CD44 knockdown versus control siRNA in human MDA-MB-231 breast cancer cells

CD44 is the main cell-surface hyaluronan receptor and is associated with stem-like, invasive behaviour in breast cancer. Invasive triple-negative MDA-MB-231 cells were transfected with CD44-targeting or control siRNA, and whole-cell proteomes were compared.

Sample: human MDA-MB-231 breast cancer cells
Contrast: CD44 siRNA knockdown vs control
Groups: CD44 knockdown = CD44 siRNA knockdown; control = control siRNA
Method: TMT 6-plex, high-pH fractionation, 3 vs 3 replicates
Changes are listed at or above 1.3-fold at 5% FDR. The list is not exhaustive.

Of 6643 proteins tested, 104 were higher and 299 lower in “CD44 knockdown” than in “control”.

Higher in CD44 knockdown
IL1A Interleukin-1 alpha [2.3×, q=1e-07]
REEP6 Receptor expression-enhancing protein 6 [2×, q=2e-07]
SLC2A14 Solute carrier family 2, facilitated glucose transporter member 14 [1.9×, q=2e-07]
KIF2B Kinesin-like protein KIF2B [1.8×, q=0.0001]
ALDH3B1 Aldehyde dehydrogenase family 3 member B1 [1.7×, q=2e-06]
PPL Periplakin [1.6×, q=0.0001]
GDF15 Growth/differentiation factor 15 [1.6×, q=6e-06]
HMGCL Hydroxymethylglutaryl-CoA lyase, mitochondrial [1.6×, q=6e-07]
ERRFI1 ERBB receptor feedback inhibitor 1 [1.6×, q=7e-07]
PTGES Prostaglandin E synthase [1.6×, q=8e-07]
IFT70A Intraflagellar transport protein 70A [1.6×, q=7e-06]
H1-10 Histone H1.10 [1.6×, q=2e-06]
HSD17B8 (3R)-3-hydroxyacyl-CoA dehydrogenase [1.6×, q=0.0003]
IL1B Interleukin-1 beta [1.6×, q=2e-05]
GSN Gelsolin [1.5×, q=9e-07]
MARCKSL1 MARCKS-related protein [1.5×, q=8e-06]
CRAT Carnitine O-acetyltransferase [1.5×, q=1e-06]
BPHL Serine hydrolase BPHL [1.5×, q=3e-06]
STC1 Stanniocalcin-1 [1.5×, q=0.0001]
TCEA2 Transcription elongation factor A protein 2 [1.5×, q=8e-05]
FTH1 Ferritin heavy chain [1.5×, q=1e-06]
H6PD GDH/6PGL endoplasmic bifunctional protein [1.5×, q=1e-06]
S100A2 Protein S100-A2 [1.5×, q=2e-06]
IGFBP7 Insulin-like growth factor-binding protein 7 [1.5×, q=2e-06]
CAPN5 Calpain-5 [1.5×, q=2e-06]
GGT1 Glutathione hydrolase 1 proenzyme [1.5×, q=0.0001]
IFITM3 Interferon-induced transmembrane protein 3 [1.5×, q=4e-05]
LHPP Phospholysine phosphohistidine inorganic pyrophosphate phosphatase [1.5×, q=3e-05]
CA2 Carbonic anhydrase 2 [1.5×, q=3e-05]
SNTA1 Alpha-1-syntrophin [1.5×, q=7e-05]
SDHAF4 Succinate dehydrogenase assembly factor 4, mitochondrial [1.5×, q=0.001]
RAB3D Ras-related protein Rab-3D [1.4×, q=2e-06]
TPD52L1 Tumor protein D53 [1.4×, q=9e-05]
MPI Mannose-6-phosphate isomerase [1.4×, q=3e-06]
SLFN5 Schlafen family member 5 [1.4×, q=3e-06]
NDRG1 Protein NDRG1 [1.4×, q=4e-06]
ISOC2 Isochorismatase domain-containing protein 2 [1.4×, q=6e-06]
TXNIP Thioredoxin-interacting protein [1.4×, q=6e-05]
PLEKHM1 Pleckstrin homology domain-containing family M member 1 [1.4×, q=4e-05]
FUCA1 Tissue alpha-L-fucosidase [1.4×, q=5e-06]
EPN2 Epsin-2 [1.4×, q=5e-06]
KRT19 Keratin, type I cytoskeletal 19 [1.4×, q=5e-06]
PUM2 Pumilio homolog 2 [1.4×, q=1e-05]
TIAM1 Rho guanine nucleotide exchange factor TIAM1 [1.4×, q=0.0001]
EML2 Echinoderm microtubule-associated protein-like 2 [1.4×, q=5e-06]
LCN2 Neutrophil gelatinase-associated lipocalin [1.4×, q=6e-06]
PLAT Tissue-type plasminogen activator [1.4×, q=6e-06]
MACROD1 ADP-ribose glycohydrolase MACROD1 [1.4×, q=6e-06]
S100A4 Protein S100-A4 [1.4×, q=6e-06]
CCN1 CCN family member 1 [1.4×, q=0.001]
GDPD1 Lysophospholipase D GDPD1 [1.4×, q=7e-05]
ABCD1 ATP-binding cassette sub-family D member 1 [1.4×, q=0.0001]
IDH2 Isocitrate dehydrogenase [NADP], mitochondrial [1.4×, q=7e-06]
GNAO1 Guanine nucleotide-binding protein G(o) subunit alpha [1.4×, q=8e-06]
ALDH6A1 Methylmalonate-semialdehyde/malonate-semialdehyde dehydrogenase [acylating], mitochondrial [1.4×, q=8e-06]
NMES1 Normal mucosa of esophagus-specific gene 1 protein [1.4×, q=8e-06]
FLYWCH2 FLYWCH family member 2 [1.4×, q=9e-06]
ISG20 Interferon-stimulated gene 20 kDa protein [1.4×, q=3e-05]
PYCARD Apoptosis-associated speck-like protein containing a CARD [1.4×, q=1e-05]
SOD2 Superoxide dismutase [Mn], mitochondrial [1.4×, q=0.0001]
BTN3A1 Butyrophilin subfamily 3 member A1 [1.4×, q=0.0001]
RRAS Ras-related protein R-Ras [1.3×, q=1e-05]
ANXA8L1 Annexin [1.3×, q=3e-05]
DGKQ Diacylglycerol kinase theta [1.3×, q=0.0002]
ATL1 Atlastin-1 [1.3×, q=2e-05]
PCGF2 Polycomb group RING finger protein 2 [1.3×, q=0.001]
SLC27A1 Long-chain fatty acid transport protein 1 [1.3×, q=1e-05]
STXBP2 Syntaxin-binding protein 2 [1.3×, q=1e-05]
ARL8A ADP-ribosylation factor-like protein 8A [1.3×, q=1e-05]
PPP1R3D Protein phosphatase 1 regulatory subunit 3D [1.3×, q=1e-05]
PLCD1 1-phosphatidylinositol 4,5-bisphosphate phosphodiesterase delta-1 [1.3×, q=1e-05]
SERPINB9 Serpin B9 [1.3×, q=1e-05]
ACADS Short-chain specific acyl-CoA dehydrogenase, mitochondrial [1.3×, q=1e-05]
CYP27A1 Sterol 26-hydroxylase, mitochondrial [1.3×, q=2e-05]
CDK16 Cyclin-dependent kinase 16 [1.3×, q=1e-05]
SAT2 Thialysine N-epsilon-acetyltransferase [1.3×, q=2e-05]
NIPSNAP3A Protein NipSnap homolog 3A [1.3×, q=2e-05]
TMEM205 Transmembrane protein 205 [1.3×, q=4e-05]
GSTM2 Glutathione S-transferase Mu 2 [1.3×, q=2e-05]
P4HA1 Prolyl 4-hydroxylase subunit alpha-1 [1.3×, q=2e-05]
IDH1 Isocitrate dehydrogenase [NADP] cytoplasmic [1.3×, q=2e-05]
TIMP2 Metalloproteinase inhibitor 2 [1.3×, q=5e-05]
MAPRE3 Microtubule-associated protein RP/EB family member 3 [1.3×, q=3e-05]
DDX60 Probable ATP-dependent RNA helicase DDX60 [1.3×, q=2e-05]
SH3BGRL Adapter SH3BGRL [1.3×, q=2e-05]
PXMP4 Peroxisomal membrane protein 4 [1.3×, q=8e-05]
ANKS6 Ankyrin repeat and SAM domain-containing protein 6 [1.3×, q=0.01]
VAT1 Synaptic vesicle membrane protein VAT-1 homolog [1.3×, q=2e-05]
THEMIS2 Protein THEMIS2 [1.3×, q=7e-05]
CEMIP Cell migration-inducing and hyaluronan-binding protein [1.3×, q=0.0007]
ACSF2 Medium-chain acyl-CoA ligase ACSF2, mitochondrial [1.3×, q=2e-05]
ENO2 Gamma-enolase [1.3×, q=2e-05]
WDR47 WD repeat-containing protein 47 [1.3×, q=3e-05]
GALE UDP-glucose 4-epimerase [1.3×, q=2e-05]
PRDX5 Peroxiredoxin-5, mitochondrial [1.3×, q=2e-05]
CYCS Cytochrome c [1.3×, q=2e-05]
PDLIM4 PDZ and LIM domain protein 4 [1.3×, q=2e-05]
YOD1 Ubiquitin thioesterase OTU1 [1.3×, q=2e-05]
HSDL1 Inactive hydroxysteroid dehydrogenase-like protein 1 [1.3×, q=3e-05]
C18orf32 UPF0729 protein C18orf32 [1.3×, q=0.0003]
RP2 Protein XRP2 [1.3×, q=2e-05]
MAP1LC3A Microtubule-associated protein 1 light chain 3 alpha [1.3×, q=0.0002]
MYORG Myogenesis-regulating glycosidase [1.3×, q=3e-05]
NUCKS1 Nuclear ubiquitous casein and cyclin-dependent kinase substrate 1 [1.3×, q=2e-05]

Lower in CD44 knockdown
EFNB2 Ephrin-B2 [3.5×, q=1e-07]
PCLAF PCNA-associated factor [2.6×, q=1e-07]
ATP7B Copper-transporting ATPase 2 [2.4×, q=2e-05]
NDUFA4 Cytochrome c oxidase subunit NDUFA4 [2.2×, q=2e-06]
NCOA4 Nuclear receptor coactivator 4 [2.2×, q=6e-06]
SLC38A1 Sodium-coupled neutral amino acid transporter 1 [2.2×, q=1e-07]
XAGE1A X antigen family member 1 [2.1×, q=2e-07]
CDK6 Cyclin-dependent kinase 6 [2.1×, q=1e-07]
CDC20 Cell division cycle protein 20 homolog [2.1×, q=3e-07]
CEP55 Centrosomal protein of 55 kDa [2×, q=1e-07]
THBS1 Thrombospondin-1 [2×, q=1e-07]
IFRD1 Interferon-related developmental regulator 1 [1.9×, q=1e-07]
ZBTB7A Zinc finger and BTB domain-containing protein 7A [1.9×, q=4e-07]
FAM111B Serine protease FAM111B [1.9×, q=2e-07]
CENPF Centromere protein F [1.9×, q=1e-07]
FAM111A Serine protease FAM111A [1.9×, q=7e-07]
GOLPH3 Golgi phosphoprotein 3 [1.9×, q=1e-07]
CDC6 Cell division control protein 6 homolog [1.9×, q=1e-07]
HELLS Lymphoid-specific helicase [1.9×, q=1e-07]
BAZ1A Bromodomain adjacent to zinc finger domain protein 1A [1.9×, q=2e-07]
WDR76 WD repeat-containing protein 76 [1.8×, q=2e-06]
RBL1 Retinoblastoma-like protein 1 [1.8×, q=2e-07]
GMNN Geminin [1.8×, q=2e-07]
HLTF Helicase-like transcription factor [1.8×, q=6e-07]
KNL1 Outer kinetochore KNL1 complex subunit KNL1 [1.8×, q=7e-06]
TNFRSF12A Tumor necrosis factor receptor superfamily member 12A [1.8×, q=7e-07]
UBE2C Ubiquitin-conjugating enzyme E2 C [1.8×, q=2e-07]
UHRF1 E3 ubiquitin-protein ligase UHRF1 [1.8×, q=3e-07]
USP1 Ubiquitin carboxyl-terminal hydrolase 1 [1.8×, q=7e-07]
ZNF714 Zinc finger protein 714 [1.7×, q=6e-07]
ZNF593 Zinc finger protein 593 [1.7×, q=1e-06]
ID1 DNA-binding protein inhibitor ID-1 [1.7×, q=0.0009]
ZNHIT6 Box C/D snoRNA protein 1 [1.7×, q=6e-07]
TMF1 TATA element modulatory factor [1.7×, q=4e-07]
PHRF1 PHD and RING finger domain-containing protein 1 [1.7×, q=1e-06]
RBM3 RNA-binding protein 3 [1.7×, q=1e-05]
CD44 CD44 antigen [1.7×, q=4e-07]
TCF3 Transcription factor E2-alpha [1.7×, q=5e-06]
TPX2 Targeting protein for Xklp2 [1.7×, q=4e-07]
ZWINT Outer kinetochore KNL1 complex subunit ZWINT [1.7×, q=4e-07]
MORF4L1 Mortality factor 4-like protein 1 [1.7×, q=4e-07]
UBL5 Ubiquitin-like protein 5 [1.7×, q=5e-07]
MT1E Metallothionein-1E [1.7×, q=0.002]
CALCOCO2 Calcium-binding and coiled-coil domain-containing protein 2 [1.7×, q=3e-07]
NRP1 Neuropilin-1 [1.7×, q=4e-07]
NARF Nuclear prelamin A recognition factor [1.7×, q=4e-05]
QKI KH domain-containing RNA-binding protein QKI [1.7×, q=4e-07]
RRM2 Ribonucleoside-diphosphate reductase subunit M2 [1.7×, q=5e-07]
KEAP1 Kelch-like ECH-associated protein 1 [1.7×, q=5e-07]
MCM3 DNA replication licensing factor MCM3 [1.7×, q=5e-07]
PLIN2 Perilipin-2 [1.7×, q=5e-07]
FEM1B Protein fem-1 homolog B [1.7×, q=1e-05]
DAG1 Dystroglycan 1 [1.7×, q=5e-07]
SGMS1 Phosphatidylcholine:ceramide cholinephosphotransferase 1 [1.6×, q=6e-07]
SQSTM1 Sequestosome-1 [1.6×, q=6e-07]
RBIS Ribosomal biogenesis factor [1.6×, q=5e-07]
KIF4A Chromosome-associated kinesin KIF4A [1.6×, q=6e-07]
SLC39A14 Metal cation symporter ZIP14 [1.6×, q=2e-06]
PWWP2A PWWP domain-containing protein 2A [1.6×, q=2e-05]
MIS18A Protein Mis18-alpha [1.6×, q=6e-07]
ECT2 Protein ECT2 [1.6×, q=6e-07]
MIS18BP1 Mis18-binding protein 1 [1.6×, q=5e-05]
NFXL1 NF-X1-type zinc finger protein NFXL1 [1.6×, q=1e-05]
SLC7A11 Cystine/glutamate transporter [1.6×, q=6e-07]
EDRF1 Erythroid differentiation-related factor 1 [1.6×, q=0.0003]
MCM6 DNA replication licensing factor MCM6 [1.6×, q=7e-07]
UBE2S Ubiquitin-conjugating enzyme E2 S [1.6×, q=7e-07]
CHEK1 Serine/threonine-protein kinase Chk1 [1.6×, q=7e-07]
FAM32A Protein FAM32A [1.6×, q=7e-07]
PPT1 Palmitoyl-protein thioesterase 1 [1.6×, q=7e-07]
KIFC1 Kinesin-like protein KIFC1 [1.6×, q=7e-07]
NCAPD3 Condensin-2 complex subunit D3 [1.6×, q=7e-07]
MKI67 Proliferation marker protein Ki-67 [1.6×, q=7e-07]
CCNA2 Cyclin-A2 [1.6×, q=7e-07]
SMTN Smoothelin [1.6×, q=7e-07]
AURKA Aurora kinase A [1.6×, q=8e-07]
CCND1 G1/S-specific cyclin-D1 [1.6×, q=7e-07]
MCM2 DNA replication licensing factor MCM2 [1.6×, q=7e-07]
ATAD2 ATPase family AAA domain-containing protein 2 [1.6×, q=7e-07]
CLSPN Claspin [1.6×, q=3e-06]
FBXO28 F-box only protein 28 [1.6×, q=0.0001]
DIPK1A Divergent protein kinase domain 1A [1.6×, q=8e-06]
PRR11 Proline-rich protein 11 [1.6×, q=9e-07]
ANLN Anillin [1.6×, q=8e-07]
KIF18B Kinesin-like protein KIF18B [1.6×, q=2e-05]
CDC7 Cell division cycle 7-related protein kinase [1.5×, q=6e-06]
RAD17 Cell cycle checkpoint protein RAD17 [1.5×, q=5e-05]
MRFAP1 MORF4 family-associated protein 1 [1.5×, q=9e-06]
CENPE Centromere-associated protein E [1.5×, q=5e-06]
APOE Apolipoprotein E [1.5×, q=1e-06]
SGO2 Shugoshin 2 [1.5×, q=6e-05]
FANCI Fanconi anemia group I protein [1.5×, q=1e-06]
HJURP Holliday junction recognition protein [1.5×, q=2e-06]
GTSE1 G2 and S phase-expressed protein 1 [1.5×, q=1e-06]
GLT8D1 Glycosyltransferase 8 domain-containing protein 1 [1.5×, q=1e-06]
TMOD2 Tropomodulin-2 [1.5×, q=0.0002]
NOSIP Nitric oxide synthase-interacting protein [1.5×, q=1e-06]
BUB1 Mitotic checkpoint serine/threonine-protein kinase BUB1 [1.5×, q=1e-06]
GOLPH3L Golgi phosphoprotein 3-like [1.5×, q=4e-05]
BTBD1 BTB/POZ domain-containing protein 1 [1.5×, q=3e-06]
IL6ST Interleukin-6 receptor subunit beta [1.5×, q=1e-06]
DCUN1D4 DCN1-like protein 4 [1.5×, q=2e-05]
PHF3 PHD finger protein 3 [1.5×, q=1e-06]
CKS1B Cyclin-dependent kinases regulatory subunit 1 [1.5×, q=4e-05]
MCM7 DNA replication licensing factor MCM7 [1.5×, q=2e-06]
TFAP4 Transcription factor AP-4 [1.5×, q=1e-06]
RIF1 Telomere-associated protein RIF1 [1.5×, q=2e-06]
KIF20B Kinesin-like protein KIF20B [1.5×, q=2e-06]
NUSAP1 Nucleolar and spindle-associated protein 1 [1.5×, q=2e-06]
MCM5 DNA replication licensing factor MCM5 [1.5×, q=2e-06]
SKA1 SKA complex subunit 1 [1.5×, q=2e-06]
NOP53 Ribosome biogenesis protein NOP53 [1.5×, q=3e-06]
NCAPG2 Condensin-2 complex subunit G2 [1.5×, q=2e-06]
GOLIM4 Golgi integral membrane protein 4 [1.5×, q=2e-06]
TSPAN4 Tetraspanin [1.5×, q=1e-05]
TRIM44 Tripartite motif-containing protein 44 [1.5×, q=2e-05]
CAPN7 Calpain-7 [1.5×, q=4e-06]
KPNA2 Importin subunit alpha-1 [1.5×, q=2e-06]
MCM4 DNA replication licensing factor MCM4 [1.5×, q=2e-06]
CYP51A1 Lanosterol 14-alpha demethylase [1.5×, q=2e-06]
GALNT7 N-acetylgalactosaminyltransferase 7 [1.5×, q=1e-06]
CCNB2 G2/mitotic-specific cyclin-B2 [1.5×, q=2e-06]
BCL2L12 Bcl-2-like protein 12 [1.5×, q=8e-05]
DTL Denticleless protein homolog [1.5×, q=2e-06]
FLNB Filamin-B [1.5×, q=2e-06]
UBE2T Ubiquitin-conjugating enzyme E2 T [1.5×, q=2e-06]
GNL3L Guanine nucleotide-binding protein-like 3-like protein [1.5×, q=2e-06]
SKA2 Spindle and kinetochore-associated protein 2 [1.5×, q=4e-05]
SUV39H1 Histone-lysine N-methyltransferase SUV39H1 [1.5×, q=4e-05]
RBM7 RNA binding motif protein 7, isoform CRA_c [1.5×, q=4e-06]
ATF6 Cyclic AMP-dependent transcription factor ATF-6 alpha [1.5×, q=0.0002]
HSPH1 Heat shock protein 105 kDa [1.5×, q=3e-06]
BBX HMG box transcription factor BBX [1.5×, q=2e-06]
PTTG1 Securin [1.5×, q=8e-05]
NSRP1 Nuclear speckle splicing regulatory protein 1 [1.5×, q=6e-06]
RAD18 E3 ubiquitin-protein ligase RAD18 [1.5×, q=3e-06]
ZBTB2 Zinc finger and BTB domain-containing protein 2 [1.5×, q=6e-06]
DNMT1 DNA (cytosine-5)-methyltransferase 1 [1.5×, q=3e-06]
PALM2AKAP2 PALM2-AKAP2 fusion protein [1.5×, q=3e-06]
USP22 Ubiquitin carboxyl-terminal hydrolase 22 [1.5×, q=9e-05]
C9orf40 Uncharacterized protein C9orf40 [1.5×, q=0.0001]
MORF4L2 Mortality factor 4-like protein 2 [1.4×, q=3e-06]
TCAF1 TRPM8 channel-associated factor 1 [1.4×, q=3e-06]
TSR3 18S rRNA aminocarboxypropyltransferase [1.4×, q=3e-06]
LGALS8 Galectin-8 [1.4×, q=9e-06]
IREB2 Iron-responsive element-binding protein 2 [1.4×, q=2e-05]
OGFOD1 Prolyl 3-hydroxylase OGFOD1 [1.4×, q=3e-06]
CCNB1 G2/mitotic-specific cyclin-B1 [1.4×, q=6e-06]
EIF3A Eukaryotic translation initiation factor 3 subunit A [1.4×, q=4e-06]
GXYLT1 Glucoside xylosyltransferase 1 [1.4×, q=3e-06]
NSA2 Ribosome biogenesis protein NSA2 homolog [1.4×, q=3e-06]
ARHGEF10 Rho guanine nucleotide exchange factor 10 [1.4×, q=3e-06]
MMADHC Methylmalonic aciduria and homocystinuria type D protein, mitochondrial [1.4×, q=2e-05]
SKA3 Spindle and kinetochore-associated protein 3 [1.4×, q=6e-06]
MAN2A1 Alpha-mannosidase 2 [1.4×, q=4e-06]
KIF20A Kinesin-like protein KIF20A [1.4×, q=4e-06]
TGOLN2 Trans-Golgi network integral membrane protein 2 [1.4×, q=1e-05]
FLNA Filamin-A [1.4×, q=5e-06]
GTPBP4 GTP-binding protein 4 [1.4×, q=5e-06]
PRC1 Protein regulator of cytokinesis 1 [1.4×, q=5e-06]
TCTN3 Tectonic-3 [1.4×, q=0.0006]
CCDC86 Coiled-coil domain-containing protein 86 [1.4×, q=5e-06]
USP27X Ubiquitin carboxyl-terminal hydrolase 27 [1.4×, q=7e-05]
MAGI3 Membrane-associated guanylate kinase, WW and PDZ domain-containing protein 3 [1.4×, q=9e-06]
RAD54B DNA repair and recombination protein RAD54B [1.4×, q=1e-05]
PRIM2 DNA primase large subunit [1.4×, q=5e-06]
DGCR8 Microprocessor complex subunit DGCR8 [1.4×, q=9e-05]
KDM2A Lysine-specific demethylase 2A [1.4×, q=5e-06]
RTF2 Replication termination factor 2 [1.4×, q=4e-06]
MOCS2 Molybdopterin synthase catalytic subunit [1.4×, q=6e-06]
GTPBP8 GTP-binding protein 8 [1.4×, q=3e-05]
SLC43A3 Equilibrative nucleobase transporter 1 [1.4×, q=5e-06]
POC1A POC1 centriolar protein homolog A [1.4×, q=3e-05]
TIMM8B Mitochondrial import inner membrane translocase subunit Tim8 B [1.4×, q=1e-05]
NQO1 NAD(P)H dehydrogenase [quinone] 1 [1.4×, q=2e-05]
ZBTB11 Zinc finger and BTB domain-containing protein 11 [1.4×, q=7e-06]
FAT1 Protocadherin Fat 1 [1.4×, q=1e-05]
GLG1 Golgi apparatus protein 1 [1.4×, q=7e-06]
CAPRIN1 Caprin-1 [1.4×, q=6e-06]
BPNT2 Golgi-resident adenosine 3',5'-bisphosphate 3'-phosphatase [1.4×, q=7e-06]
CKAP2L Cytoskeleton-associated protein 2-like [1.4×, q=7e-06]
ESRRA Steroid hormone receptor ERR1 [1.4×, q=1e-05]
TYMS Thymidylate synthase [1.4×, q=7e-06]
CNBP CCHC-type zinc finger nucleic acid binding protein [1.4×, q=5e-05]
HS2ST1 Heparan sulfate 2-O-sulfotransferase 1 [1.4×, q=6e-06]
CPD Carboxypeptidase D [1.4×, q=7e-06]
EIF3H Eukaryotic translation initiation factor 3 subunit H [1.4×, q=8e-06]
BUD31 Protein BUD31 homolog [1.4×, q=8e-06]
CBX3 Chromobox protein homolog 3 [1.4×, q=8e-06]
ITGA6 Integrin alpha-6 [1.4×, q=6e-06]
NEO1 Neogenin [1.4×, q=3e-05]
POLR2G DNA-directed RNA polymerase II subunit RPB7 [1.4×, q=8e-06]
LARP4 La-related protein 4 [1.4×, q=8e-06]
GPX8 Probable glutathione peroxidase 8 [1.4×, q=9e-06]
NR2F2 COUP transcription factor 2 [1.4×, q=8e-06]
MT1G Metallothionein-1G [1.4×, q=0.005]
CHML Rab proteins geranylgeranyltransferase component A 2 [1.4×, q=7e-06]
GRPEL2 GrpE protein homolog 2, mitochondrial [1.4×, q=0.0001]
DLGAP5 Disks large-associated protein 5 [1.4×, q=9e-06]
TMEM87A Transmembrane protein 87A [1.4×, q=8e-06]
ZNF546 Zinc finger protein 546 [1.4×, q=7e-05]
MTHFD2 Bifunctional methylenetetrahydrofolate dehydrogenase/cyclohydrolase, mitochondrial [1.4×, q=9e-06]
PTP4A1 Protein tyrosine phosphatase type IVA 1 [1.4×, q=0.001]
ANKRD1 Ankyrin repeat domain-containing protein 1 [1.4×, q=5e-05]
QSER1 Glutamine and serine-rich protein 1 [1.4×, q=2e-05]
NFIX Nuclear factor 1 X-type [1.4×, q=3e-05]
CTNNAL1 Alpha-catulin [1.4×, q=1e-05]
TRIM28 Transcription intermediary factor 1-beta [1.4×, q=1e-05]
TPST1 Protein-tyrosine sulfotransferase 1 [1.4×, q=5e-05]
SPDL1 Protein Spindly [1.4×, q=1e-05]
NDC80 Kinetochore protein NDC80 homolog [1.4×, q=1e-05]
ATAD5 ATPase family AAA domain-containing protein 5 [1.4×, q=1e-05]
KMT2A Histone-lysine N-methyltransferase 2A [1.4×, q=1e-05]
ELL2 RNA polymerase II elongation factor ELL2 [1.4×, q=0.005]
TNPO3 Transportin-3 [1.4×, q=1e-05]
EIF1 Eukaryotic translation initiation factor 1 [1.4×, q=1e-05]
JMJD6 Bifunctional arginine demethylase and lysyl-hydroxylase JMJD6 [1.3×, q=1e-05]
SLC4A1AP Kanadaptin [1.3×, q=1e-05]
NACC1 Nucleus accumbens-associated protein 1 [1.3×, q=1e-05]
SDAD1 Protein SDA1 homolog [1.3×, q=1e-05]
SLC20A1 Sodium-dependent phosphate transporter 1 [1.3×, q=0.0001]
SCAF11 Protein SCAF11 [1.3×, q=1e-05]
SSNA1 Microtubule nucleation factor SSNA1 [1.3×, q=0.0001]
RIOX2 Ribosomal oxygenase 2 [1.3×, q=1e-05]
DNAJA1 DnaJ homolog subfamily A member 1 [1.3×, q=1e-05]
NEXN Nexilin [1.3×, q=0.0007]
YTHDF2 YTH domain-containing family protein 2 [1.3×, q=1e-05]
CHPF2 Chondroitin sulfate glucuronyltransferase [1.3×, q=1e-05]
GPATCH11 G patch domain-containing protein 11 [1.3×, q=2e-05]
HAUS6 HAUS augmin-like complex subunit 6 [1.3×, q=8e-05]
KIF2C Kinesin-like protein KIF2C [1.3×, q=1e-05]
SHCBP1 SHC SH2 domain-binding protein 1 [1.3×, q=1e-05]
CENPU Centromere protein U [1.3×, q=5e-05]
WLS Protein wntless homolog [1.3×, q=7e-05]
EIF3C Eukaryotic translation initiation factor 3 subunit C [1.3×, q=1e-05]
CDCA2 Cell division cycle-associated protein 2 [1.3×, q=1e-05]
RRP15 RRP15-like protein [1.3×, q=2e-05]
STARD7 StAR-related lipid transfer protein 7, mitochondrial [1.3×, q=2e-05]
RPL22L1 60S ribosomal protein L22-like 1 [1.3×, q=1e-05]
LCOR Ligand-dependent corepressor [1.3×, q=1e-05]
UBE2H Ubiquitin-conjugating enzyme E2 H [1.3×, q=2e-05]
CCDC32 Coiled-coil domain-containing protein 32 [1.3×, q=2e-05]
CCPG1 Cell cycle progression protein 1 [1.3×, q=2e-05]
UXS1 UDP-glucuronic acid decarboxylase 1 [1.3×, q=1e-05]
PPP4R2 Serine/threonine-protein phosphatase 4 regulatory subunit 2 [1.3×, q=2e-05]
STYX Serine/threonine/tyrosine-interacting protein [1.3×, q=0.0001]
GTF3C3 General transcription factor 3C polypeptide 3 [1.3×, q=2e-05]
SKP2 S-phase kinase-associated protein 2 [1.3×, q=2e-05]
CDH11 Cadherin-11 [1.3×, q=8e-05]
FAR1 Fatty acyl-CoA reductase 1 [1.3×, q=1e-05]
TOP2A DNA topoisomerase 2-alpha [1.3×, q=2e-05]
APBB1IP Amyloid beta A4 precursor protein-binding family B member 1-interacting protein [1.3×, q=9e-05]
C1GALT1 Glycoprotein-N-acetylgalactosamine 3-beta-galactosyltransferase 1 [1.3×, q=2e-05]
LIMS1 LIM and senescent cell antigen-like-containing domain protein 1 [1.3×, q=2e-05]
CCDC50 Coiled-coil domain-containing protein 50 [1.3×, q=2e-05]
RPUSD4 Pseudouridylate synthase RPUSD4, mitochondrial [1.3×, q=0.0002]
VPS72 Vacuolar protein sorting-associated protein 72 homolog [1.3×, q=2e-05]
OGFRL1 Opioid growth factor receptor-like protein 1 [1.3×, q=4e-05]
SEMA7A Semaphorin-7A [1.3×, q=0.0005]
NCOA7 Nuclear receptor coactivator 7 [1.3×, q=2e-05]
YEATS4 YEATS domain-containing protein 4 [1.3×, q=2e-05]
ASPM Abnormal spindle-like microcephaly-associated protein [1.3×, q=2e-05]
ZKSCAN1 Zinc finger protein with KRAB and SCAN domains 1 [1.3×, q=6e-05]
KIN DNA/RNA-binding protein KIN17 [1.3×, q=2e-05]
BOD1L1 Biorientation of chromosomes in cell division protein 1-like 1 [1.3×, q=2e-05]
PLK1 Serine/threonine-protein kinase PLK1 [1.3×, q=1e-05]
MET Hepatocyte growth factor receptor [1.3×, q=2e-05]
SAYSD1 SAYSvFN domain-containing protein 1 [1.3×, q=0.0001]
SEC14L1 SEC14-like protein 1 [1.3×, q=0.0003]
SETD7 Histone-lysine N-methyltransferase SETD7 [1.3×, q=2e-05]
POLR1F DNA-directed RNA polymerase I subunit RPA43 [1.3×, q=2e-05]
HAUS8 HAUS augmin-like complex subunit 8 [1.3×, q=2e-05]
NUF2 Kinetochore protein Nuf2 [1.3×, q=2e-05]
CGAS Cyclic GMP-AMP synthase [1.3×, q=2e-05]
G3BP2 Ras GTPase-activating protein-binding protein 2 [1.3×, q=2e-05]
TK1 Thymidine kinase, cytosolic [1.3×, q=2e-05]
MSRB3 Methionine-R-sulfoxide reductase B3 [1.3×, q=5e-05]
POLA1 DNA polymerase [1.3×, q=2e-05]
PTMA Thymosin alpha-1 [1.3×, q=1e-05]
POLR2C DNA-directed RNA polymerase II subunit RPB3 [1.3×, q=2e-05]
HAUS1 HAUS augmin-like complex subunit 1 [1.3×, q=2e-05]
EXT2 Exostosin-2 [1.3×, q=2e-05]
AMMECR1 Nuclear protein AMMECR1 [1.3×, q=2e-05]
DDX21 Nucleolar RNA helicase 2 [1.3×, q=2e-05]
GGCX Vitamin K-dependent gamma-carboxylase [1.3×, q=0.001]
SLFN13 Schlafen family member 13 [1.3×, q=0.0001]
JAK1 Tyrosine-protein kinase JAK1 [1.3×, q=2e-05]
MELK Maternal embryonic leucine zipper kinase [1.3×, q=2e-05]
CDC73 Parafibromin [1.3×, q=2e-05]
GATAD2B Transcriptional repressor p66-beta [1.3×, q=2e-05]
DNAJC15 DnaJ homolog subfamily C member 15 [1.3×, q=2e-05]
ETS1 Protein C-ets-1 [1.3×, q=3e-05]
ZMYM4 Zinc finger MYM-type protein 4 [1.3×, q=2e-05]
CIZ1 Cip1-interacting zinc finger protein [1.3×, q=0.0005]
RAD1 Cell cycle checkpoint protein RAD1 [1.3×, q=3e-05]
SLC12A2 Solute carrier family 12 member 2 [1.3×, q=3e-05]
ESF1 ESF1 homolog [1.3×, q=3e-05]
MTCL2 Microtubule cross-linking factor 2 [1.3×, q=3e-05]
PPP4R3B Serine/threonine-protein phosphatase 4 regulatory subunit 3B [1.3×, q=9e-05]

Proteins of DNA replication and mitosis, such as PCLAF, CDC6, geminin, UHRF1, HELLS, CDC20, UBE2C and CENPF, are lower after knockdown, and ephrin-B2 shows the largest drop. Interleukin-1 alpha and beta, GDF15 and stanniocalcin-1 rise, which suggests a stress or inflammatory response. Effects of the siRNA on targets other than CD44 cannot be excluded.